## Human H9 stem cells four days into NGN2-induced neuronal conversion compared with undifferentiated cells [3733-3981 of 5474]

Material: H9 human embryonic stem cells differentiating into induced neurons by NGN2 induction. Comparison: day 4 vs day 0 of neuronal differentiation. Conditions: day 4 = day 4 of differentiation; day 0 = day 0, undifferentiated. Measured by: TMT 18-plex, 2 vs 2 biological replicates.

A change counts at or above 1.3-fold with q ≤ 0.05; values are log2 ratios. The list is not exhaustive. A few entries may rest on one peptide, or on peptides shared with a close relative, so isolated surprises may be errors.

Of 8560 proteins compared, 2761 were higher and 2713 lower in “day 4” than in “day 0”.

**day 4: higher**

| symbol | description | log2 ratio | same direction in |
| --- | --- | --- | --- |
| CAB39L | Calcium-binding protein 39-like | +0.7 | 2/2 |
| FZD3 | Frizzled-3 | +0.7 | 2/2 |
| IFT27 | Intraflagellar transport protein 27 homolog | +0.7 | 2/2 |
| CUEDC1 | CUE domain-containing protein 1 | +0.7 | 2/2 |
| BORCS6 | BLOC-1-related complex subunit 6 | +0.7 | 2/2 |
| GAB1 | GRB2-associated-binding protein 1 | +0.7 | 2/2 |
| PI4KB | Phosphatidylinositol 4-kinase beta | +0.7 | 2/2 |
| ZC2HC1A | Zinc finger C2HC domain-containing protein 1A | +0.7 | 2/2 |
| IFT25 | Intraflagellar transport protein 25 homolog | +0.7 | 2/2 |
| RRAGC | Ras-related GTP-binding protein C | +0.7 | 2/2 |
| MCUR1 | Mitochondrial calcium uniporter regulator 1 | +0.7 | 2/2 |
| CAMK2B | Calcium/calmodulin-dependent protein kinase type II subunit beta | +0.7 | 2/2 |
| TMOD1 | Tropomodulin-1 | +0.7 | 2/2 |
| DCTN4 | Dynactin subunit 4 | +0.7 | 2/2 |
| MICU3 | Calcium uptake protein 3, mitochondrial | +0.7 | 2/2 |
| GAB2 | GRB2-associated-binding protein 2 | +0.7 | 2/2 |
| CTBP1 | C-terminal-binding protein 1 | +0.7 | 2/2 |
| ARL8B | ADP-ribosylation factor-like protein 8B | +0.7 | 2/2 |
| SLC25A11 | Mitochondrial 2-oxoglutarate/malate carrier protein | +0.7 | 2/2 |
| PCCA | Propionyl-CoA carboxylase alpha chain, mitochondrial | +0.7 | 2/2 |
| DCTN6 | Dynactin subunit 6 | +0.7 | 2/2 |
| SDCBP | Syntenin-1 | +0.7 | 2/2 |
| ARHGEF7 | Isoform of Q14155, Rho guanine nucleotide exchange factor 7 | +0.7 | 2/2 |
| VPS50 | Syndetin | +0.7 | 2/2 |
| PNPLA4 | Patatin-like phospholipase domain-containing protein 4 | +0.7 | 2/2 |
| PYGB | Glycogen phosphorylase, brain form | +0.7 | 2/2 |
| ARHGAP21 | Rho GTPase-activating protein 21 | +0.7 | 2/2 |
| ARHGEF10L | Rho guanine nucleotide exchange factor 10-like protein | +0.7 | 2/2 |
| ZSCAN25 | Zinc finger and SCAN domain-containing protein 25 | +0.7 | 2/2 |
| SKI | Ski oncogene | +0.7 | 2/2 |
| ARHGAP26 | Rho GTPase-activating protein 26 | +0.7 | 2/2 |
| RWDD1 | RWD domain-containing protein 1 | +0.7 | 2/2 |
| TSG101 | Tumor susceptibility gene 101 protein | +0.7 | 2/2 |
| SCRIB | Protein scribble homolog | +0.7 | 2/2 |
| ISOC1 | Isochorismatase domain-containing protein 1 | +0.7 | 2/2 |
| BANF1 | Barrier-to-autointegration factor | +0.7 | 2/2 |
| LAMC1 | Laminin subunit gamma-1 | +0.7 | 2/2 |
| EPS8L2 | Epidermal growth factor receptor kinase substrate 8-like protein 2 | +0.7 | 2/2 |
| SLFN11 | Schlafen family member 11 | +0.7 | 2/2 |
| ACTR1A | Alpha-centractin | +0.7 | 2/2 |
| UNC5C | Netrin receptor UNC5C | +0.7 | 2/2 |
| NDUFA11 | NADH dehydrogenase [ubiquinone] 1 alpha subcomplex subunit 11 | +0.7 | 2/2 |
| RINL | Ras and Rab interactor-like protein | +0.7 | 2/2 |
| DPYSL2 | Isoform of Q16555, Dihydropyrimidinase-related protein 2 | +0.7 | 2/2 |
| AREL1 | Apoptosis-resistant E3 ubiquitin protein ligase 1 | +0.7 | 2/2 |
| ACADM | Medium-chain specific acyl-CoA dehydrogenase, mitochondrial | +0.7 | 2/2 |
| RMDN2 | Regulator of microtubule dynamics protein 2 | +0.7 | 2/2 |
| IMPDH1 | Inosine-5'-monophosphate dehydrogenase 1 | +0.7 | 2/2 |
| DNALI1 | Axonemal dynein light intermediate polypeptide 1 | +0.7 | 2/2 |
| VPS52 | Vacuolar protein sorting-associated protein 52 homolog | +0.7 | 2/2 |
| PLBD2 | Putative phospholipase B-like 2 | +0.7 | 2/2 |
| B3GALT6 | Beta-1,3-galactosyltransferase 6 | +0.7 | 2/2 |
| KXD1 | KxDL motif-containing protein 1 | +0.7 | 2/2 |
| GRM2 | Metabotropic glutamate receptor 2 | +0.7 | 2/2 |
| STX8 | Syntaxin-8 | +0.7 | 2/2 |
| ALDH2 | Aldehyde dehydrogenase, mitochondrial | +0.7 | 2/2 |
| LTA4H | Leukotriene A-4 hydrolase | +0.7 | 2/2 |
| IKBIP | Inhibitor of nuclear factor kappa-B kinase-interacting protein | +0.7 | 2/2 |
| VPS16 | Vacuolar protein sorting-associated protein 16 homolog | +0.6 | 2/2 |
| ABITRAM | Protein Abitram | +0.6 | 2/2 |
| CAPZA1 | F-actin-capping protein subunit alpha-1 | +0.6 | 2/2 |
| CEP152 | Centrosomal protein of 152 kDa | +0.6 | 2/2 |
| CHIC2 | Cysteine-rich hydrophobic domain-containing protein 2 | +0.6 | 2/2 |
| RBM18 | Probable RNA-binding protein 18 | +0.6 | 2/2 |
| SBDS | Ribosome maturation protein SBDS | +0.6 | 2/2 |
| PTDSS2 | Phosphatidylserine synthase 2 | +0.6 | 2/2 |
| IMPACT | Protein IMPACT | +0.6 | 2/2 |
| HSPA1B | Heat shock 70 kDa protein 1B | +0.6 | 2/2 |
| GGA3 | ADP-ribosylation factor-binding protein GGA3 | +0.6 | 2/2 |
| HSPG2 | Basement membrane-specific heparan sulfate proteoglycan core protein | +0.6 | 2/2 |
| ACAD9 | Complex I assembly factor ACAD9, mitochondrial | +0.6 | 2/2 |
| ATP6V1B2 | V-type proton ATPase subunit B, brain isoform | +0.6 | 2/2 |
| CLCN6 | H(+)/Cl(-) exchange transporter 6 | +0.6 | 2/2 |
| IL1RAP | Interleukin-1 receptor accessory protein | +0.6 | 2/2 |
| STX17 | Syntaxin-17 | +0.6 | 2/2 |
| KCTD6 | BTB/POZ domain-containing protein KCTD6 | +0.6 | 2/2 |
| SH3BGRL2 | SH3 domain-binding glutamic acid-rich-like protein 2 | +0.6 | 2/2 |
| DCTN1 | Dynactin subunit 1 | +0.6 | 2/2 |
| GSK3B | Glycogen synthase kinase-3 beta | +0.6 | 2/2 |
| ASL | Argininosuccinate lyase | +0.6 | 2/2 |
| MT-ND6 | NADH-ubiquinone oxidoreductase chain 6 | +0.6 | 2/2 |
| BTN2A1 | Butyrophilin subfamily 2 member A1 | +0.6 | 2/2 |
| PCOLCE | Procollagen C-endopeptidase enhancer 1 | +0.6 | 2/2 |
| SENP8 | Sentrin-specific protease 8 | +0.6 | 2/2 |
| PCYOX1 | Prenylcysteine oxidase 1 | +0.6 | 2/2 |
| COQ5 | 2-methoxy-6-polyprenyl-1,4-benzoquinol methylase, mitochondrial | +0.6 | 2/2 |
| HARBI1 | Putative nuclease HARBI1 | +0.6 | 2/2 |
| GSS | Glutathione synthetase | +0.6 | 2/2 |
| SESTD1 | SEC14 domain and spectrin repeat-containing protein 1 | +0.6 | 2/2 |
| RAB22A | Ras-related protein Rab-22A | +0.6 | 2/2 |
| NEDD4L | E3 ubiquitin-protein ligase NEDD4-like | +0.6 | 2/2 |
| TMED4 | Transmembrane emp24 domain-containing protein 4 | +0.6 | 2/2 |
| ZBTB22 | Zinc finger and BTB domain-containing protein 22 | +0.6 | 2/2 |
| FN3K | Fructosamine-3-kinase | +0.6 | 2/2 |
| FXR2 | RNA-binding protein FXR2 | +0.6 | 2/2 |
| BOLA3 | BolA-like protein 3 | +0.6 | 2/2 |
| PPP1R2 | Protein phosphatase inhibitor 2 | +0.6 | 2/2 |
| LSM4 | U6 snRNA-associated Sm-like protein LSm4 | +0.6 | 2/2 |
| MAP3K1 | Mitogen-activated protein kinase kinase kinase 1 | +0.6 | 2/2 |
| RMDN3 | Regulator of microtubule dynamics protein 3 | +0.6 | 2/2 |
| SLK | STE20-like serine/threonine-protein kinase | +0.6 | 2/2 |
| STON1 | Stonin-1 | +0.6 | 2/2 |
| SULT4A1 | Sulfotransferase 4A1 | +0.6 | 2/2 |
| POLR1F | DNA-directed RNA polymerase I subunit RPA43 | +0.6 | 2/2 |
| KAZN | Kazrin | +0.6 | 2/2 |
| KBTBD11 | Kelch repeat and BTB domain-containing protein 11 | +0.6 | 2/2 |
| SETD1B | Histone-lysine N-methyltransferase SETD1B | +0.6 | 2/2 |
| IAH1 | Isoamyl acetate-hydrolyzing esterase 1 homolog | +0.6 | 2/2 |
| HEXD | Hexosaminidase D | +0.6 | 2/2 |
| HSD17B10 | 3-hydroxyacyl-CoA dehydrogenase type-2 | +0.6 | 2/2 |
| SCPEP1 | Retinoid-inducible serine carboxypeptidase | +0.6 | 2/2 |
| CYFIP2 | Cytoplasmic FMR1-interacting protein 2 | +0.6 | 2/2 |
| EEFSEC | Selenocysteine-specific elongation factor | +0.6 | 2/2 |
| SAE1 | SUMO-activating enzyme subunit 1 | +0.6 | 2/2 |
| TTLL1 | Polyglutamylase complex subunit TTLL1 | +0.6 | 2/2 |
| GPAM | Glycerol-3-phosphate acyltransferase 1, mitochondrial | +0.6 | 2/2 |
| SMAD1 | Mothers against decapentaplegic homolog 1 | +0.6 | 2/2 |
| AIMP2 | Aminoacyl tRNA synthase complex-interacting multifunctional protein 2 | +0.6 | 2/2 |
| BTN2A2 | Butyrophilin subfamily 2 member A2 | +0.6 | 2/2 |
| PIN1 | Peptidyl-prolyl cis-trans isomerase NIMA-interacting 1 | +0.6 | 2/2 |
| NPC1 | NPC intracellular cholesterol transporter 1 | +0.6 | 2/2 |
| UFM1 | Ubiquitin-fold modifier 1 | +0.6 | 2/2 |
| ARMCX3 | Armadillo repeat-containing X-linked protein 3 | +0.6 | 2/2 |
| FBXO42 | F-box only protein 42 | +0.6 | 2/2 |
| ZBTB37 | Zinc finger and BTB domain-containing protein 37 | +0.6 | 2/2 |

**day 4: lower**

| gene | description | log2 ratio | same direction in |
| --- | --- | --- | --- |
| ECE1 | Endothelin-converting enzyme 1 | -0.6 | 2/2 |
| B2M | Beta-2-microglobulin | -0.6 | 2/2 |
| RRM2 | Ribonucleoside-diphosphate reductase subunit M2 | -0.6 | 2/2 |
| PPM1G | Protein phosphatase 1G | -0.6 | 2/2 |
| CARS1 | Cysteine--tRNA ligase, cytoplasmic | -0.6 | 2/2 |
| SPICE1 | Spindle and centriole-associated protein 1 | -0.6 | 2/2 |
| NR2C2AP | Nuclear receptor 2C2-associated protein | -0.6 | 2/2 |
| ZUP1 | Zinc finger-containing ubiquitin peptidase 1 | -0.6 | 2/2 |
| PYCR2 | Pyrroline-5-carboxylate reductase 2 | -0.6 | 2/2 |
| NUP210 | Nuclear pore membrane glycoprotein 210 | -0.6 | 2/2 |
| PREX2 | Phosphatidylinositol 3,4,5-trisphosphate-dependent Rac exchanger 2 protein | -0.6 | 2/2 |
| ATP6AP2 | Renin receptor | -0.6 | 2/2 |
| MNS1 | Meiosis-specific nuclear structural protein 1 | -0.6 | 2/2 |
| RNASEH1 | Ribonuclease H1 | -0.6 | 2/2 |
| NEURL4 | Neuralized-like protein 4 | -0.6 | 2/2 |
| RAB9A | Ras-related protein Rab-9A | -0.6 | 2/2 |
| CCDC71 | Coiled-coil domain-containing protein 71 | -0.6 | 2/2 |
| CC2D1B | Coiled-coil and C2 domain-containing protein 1B | -0.6 | 2/2 |
| IREB2 | Iron-responsive element-binding protein 2 | -0.6 | 2/2 |
| SCAF11 | Protein SCAF11 | -0.6 | 2/2 |
| STEEP1 | STING ER exit protein | -0.6 | 2/2 |
| VANGL1 | Vang-like protein 1 | -0.6 | 2/2 |
| CCDC6 | Coiled-coil domain-containing protein 6 | -0.6 | 2/2 |
| METTL5 | rRNA N(6)-adenosine-methyltransferase METTL5 | -0.6 | 2/2 |
| LUZP1 | Leucine zipper protein 1 | -0.6 | 2/2 |
| ZNF397 | Zinc finger protein 397 | -0.6 | 2/2 |
| MMGT1 | ER membrane protein complex subunit 5 | -0.6 | 2/2 |
| KANSL1 | KAT8 regulatory NSL complex subunit 1 | -0.6 | 2/2 |
| CRABP2 | Cellular retinoic acid-binding protein 2 | -0.6 | 2/2 |
| SRRD | SRR1-like protein | -0.6 | 2/2 |
| BRD3 | Bromodomain-containing protein 3 | -0.6 | 2/2 |
| GEMIN5 | Gem-associated protein 5 | -0.6 | 2/2 |
| CHDH | Choline dehydrogenase, mitochondrial | -0.6 | 2/2 |
| ACBD3 | Golgi resident protein GCP60 | -0.6 | 2/2 |
| CSNK1A1 | Casein kinase I isoform alpha | -0.6 | 2/2 |
| YBX3 | Y-box-binding protein 3 | -0.6 | 2/2 |
| RPS12 | Small ribosomal subunit protein eS12 | -0.6 | 2/2 |
| FTL | Ferritin light chain | -0.6 | 2/2 |
| EIF3I | Eukaryotic translation initiation factor 3 subunit I | -0.6 | 2/2 |
| TAS2R42 | Taste receptor type 2 member 42 | -0.6 | 2/2 |
| ATP13A3 | Polyamine-transporting ATPase 13A3 | -0.6 | 2/2 |
| TRIM71 | E3 ubiquitin-protein ligase TRIM71 | -0.6 | 2/2 |
| WDR83 | WD repeat domain-containing protein 83 | -0.6 | 2/2 |
| HDAC3 | Histone deacetylase 3 | -0.6 | 2/2 |
| CEP95 | Centrosomal protein of 95 kDa | -0.6 | 2/2 |
| PACSIN2 | Protein kinase C and casein kinase substrate in neurons protein 2 | -0.6 | 2/2 |
| APEX2 | DNA-(apurinic or apyrimidinic site) endonuclease 2 | -0.6 | 2/2 |
| PPID | Peptidyl-prolyl cis-trans isomerase D | -0.6 | 2/2 |
| MRPS23 | Small ribosomal subunit protein mS23 | -0.6 | 2/2 |
| PLEKHG2 | Pleckstrin homology domain-containing family G member 2 | -0.6 | 2/2 |
| UBL4A | Ubiquitin-like protein 4A | -0.6 | 2/2 |
| SPAG7 | Sperm-associated antigen 7 | -0.6 | 2/2 |
| EFTUD2 | 116 kDa U5 small nuclear ribonucleoprotein component | -0.6 | 2/2 |
| TUB | Tubby protein homolog | -0.6 | 2/2 |
| VRK2 | Serine/threonine-protein kinase VRK2 | -0.6 | 2/2 |
| PRMT5 | Protein arginine N-methyltransferase 5 | -0.6 | 2/2 |
| RTN4IP1 | NAD(P)H oxidoreductase RTN4IP1, mitochondrial | -0.6 | 2/2 |
| RPL5 | Large ribosomal subunit protein uL18 | -0.6 | 2/2 |
| EPHA10 | Ephrin type-A receptor 10 | -0.6 | 2/2 |
| HAUS2 | HAUS augmin-like complex subunit 2 | -0.6 | 2/2 |
| NUP155 | Nuclear pore complex protein Nup155 | -0.6 | 2/2 |
| TXNDC5 | Thioredoxin domain-containing protein 5 | -0.6 | 2/2 |
| NXT2 | NTF2-related export protein 2 | -0.6 | 2/2 |
| MTHFD1 | C-1-tetrahydrofolate synthase, cytoplasmic | -0.6 | 2/2 |
| EARS2 | Nondiscriminating glutamyl-tRNA synthetase EARS2, mitochondrial | -0.6 | 2/2 |
| ZCCHC10 | Zinc finger CCHC domain-containing protein 10 | -0.6 | 2/2 |
| PNKP | Bifunctional polynucleotide phosphatase/kinase | -0.6 | 2/2 |
| EEF1E1 | Eukaryotic translation elongation factor 1 epsilon-1 | -0.6 | 2/2 |
| SRCAP | Helicase SRCAP | -0.6 | 2/2 |
| PRNP | Major prion protein | -0.6 | 2/2 |
| CARHSP1 | Calcium-regulated heat-stable protein 1 | -0.6 | 2/2 |
| UPF2 | Regulator of nonsense transcripts 2 | -0.6 | 2/2 |
| KIF13B | Kinesin-like protein KIF13B | -0.6 | 2/2 |
| ZWILCH | Protein zwilch homolog | -0.6 | 2/2 |
| DDX56 | Probable ATP-dependent RNA helicase DDX56 | -0.6 | 2/2 |
| SYNGR2 | Synaptogyrin-2 | -0.6 | 2/2 |
| DNPEP | Aspartyl aminopeptidase | -0.6 | 2/2 |
| IPO5 | Importin-5 | -0.6 | 2/2 |
| COX18 | Cytochrome c oxidase assembly protein COX18, mitochondrial | -0.6 | 2/2 |
| ARID3B | AT-rich interactive domain-containing protein 3B | -0.6 | 2/2 |
| VPS13D | Intermembrane lipid transfer protein VPS13D | -0.6 | 2/2 |
| CAPN15 | Calpain-15 | -0.6 | 2/2 |
| SBNO1 | Protein strawberry notch homolog 1 | -0.6 | 2/2 |
| NCLN | BOS complex subunit NCLN | -0.6 | 2/2 |
| UBE2T | Ubiquitin-conjugating enzyme E2 T | -0.6 | 2/2 |
| RPS24 | Small ribosomal subunit protein eS24 | -0.6 | 2/2 |
| PRP4K | Serine/threonine-protein kinase PRP4 homolog | -0.6 | 2/2 |
| MTM1 | Myotubularin | -0.6 | 2/2 |
| CETN3 | Centrin-3 | -0.6 | 2/2 |
| NRDC | Nardilysin | -0.6 | 2/2 |
| KNTC1 | Kinetochore-associated protein 1 | -0.6 | 2/2 |
| SPDL1 | Protein Spindly | -0.6 | 2/2 |
| USP19 | Ubiquitin carboxyl-terminal hydrolase 19 | -0.6 | 2/2 |
| GLMN | Glomulin | -0.6 | 2/2 |
| GTPBP2 | GTP-binding protein 2 | -0.6 | 2/2 |
| AP3M1 | AP-3 complex subunit mu-1 | -0.6 | 2/2 |
| HAUS1 | HAUS augmin-like complex subunit 1 | -0.6 | 2/2 |
| TCEAL2 | Transcription elongation factor A protein-like 2 | -0.6 | 2/2 |
| NUF2 | Kinetochore protein Nuf2 | -0.6 | 2/2 |
| SYNCRIP | Heterogeneous nuclear ribonucleoprotein Q | -0.6 | 2/2 |
| VMA21 | Vacuolar ATPase assembly integral membrane protein VMA21 | -0.6 | 2/2 |
| SNAP47 | Synaptosomal-associated protein 47 | -0.6 | 2/2 |
| SART1 | U4/U6.U5 tri-snRNP-associated protein 1 | -0.6 | 2/2 |
| THADA | tRNA (32-2'-O)-methyltransferase regulator THADA | -0.6 | 2/2 |
| UBE2A | Ubiquitin-conjugating enzyme E2 A | -0.6 | 2/2 |
| INSR | Insulin receptor | -0.6 | 2/2 |
| DDX23 | Probable ATP-dependent RNA helicase DDX23 | -0.6 | 2/2 |
| WRN | Bifunctional 3'-5' exonuclease/ATP-dependent helicase WRN | -0.6 | 2/2 |
| PLCH1 | 1-phosphatidylinositol 4,5-bisphosphate phosphodiesterase eta-1 | -0.6 | 2/2 |
| GSPT1 | Eukaryotic peptide chain release factor GTP-binding subunit ERF3A | -0.6 | 2/2 |
| PABPC4L | Polyadenylate-binding protein 4-like | -0.6 | 2/2 |
| YTHDC1 | YTH domain-containing protein 1 | -0.6 | 2/2 |
| CHD8 | Chromodomain-helicase-DNA-binding protein 8 | -0.6 | 2/2 |
| KLHL13 | Kelch-like protein 13 | -0.6 | 2/2 |
| USP33 | Ubiquitin carboxyl-terminal hydrolase 33 | -0.6 | 2/2 |
| HSPA8 | Heat shock cognate 71 kDa protein | -0.6 | 2/2 |
| SMAD4 | Mothers against decapentaplegic homolog 4 | -0.6 | 2/2 |
| TTC4 | Tetratricopeptide repeat protein 4 | -0.6 | 2/2 |
| KARS1 | Lysine--tRNA ligase | -0.6 | 2/2 |
| PCGF2 | Polycomb group RING finger protein 2 | -0.6 | 2/2 |
| OMA1 | Metalloendopeptidase OMA1, mitochondrial | -0.6 | 2/2 |
| TMEM30A | Cell cycle control protein 50A | -0.6 | 2/2 |
| RACK1 | Small ribosomal subunit protein RACK1 | -0.6 | 2/2 |
| RARS1 | Arginine--tRNA ligase, cytoplasmic | -0.6 | 2/2 |